## ATP-dependent 6-phosphofructokinase (LOC100818755) in Glycine max

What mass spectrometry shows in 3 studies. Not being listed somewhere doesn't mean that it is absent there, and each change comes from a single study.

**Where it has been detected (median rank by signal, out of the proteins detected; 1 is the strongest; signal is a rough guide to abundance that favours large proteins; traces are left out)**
• root | rank 2300 of 5500 (1 study)
• alternative protein food | rank 2200 of 4300 (1 study)
• seed | rank 2500 of 3500 (1 study)